# Danio rerio calr3b – Calreticulin [A0A0R4IL29]

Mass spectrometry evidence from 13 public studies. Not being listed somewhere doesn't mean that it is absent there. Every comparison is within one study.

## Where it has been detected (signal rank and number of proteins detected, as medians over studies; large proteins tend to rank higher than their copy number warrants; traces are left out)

- PAC2 cells; no. 280 of 6400 (1 study)
- liver; no. 210 of 3000 (2 studies, 45 to 380)
- embryo; no. 210 of 2700 (2 studies, 79 to 330)
- larval trunk; no. 400 of 5700 (1 study)
- testis; no. 180 of 1100 (1 study)
- endothelial cells; no. 260 of 2000 (1 study)
- larva; no. 260 of 1300 (1 study)
- gut; no. 170 of 480 (1 study)
- gastrointestinal tract; no. 340 of 1700 (1 study)
- sperm; no. 720 of 4700 (1 study)
- eye; no. 1000 of 2700 (1 study)

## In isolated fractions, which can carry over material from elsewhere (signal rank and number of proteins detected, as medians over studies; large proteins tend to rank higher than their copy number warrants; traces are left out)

- skeletal muscle, mitochondria; no. 240 of 1100 (1 study)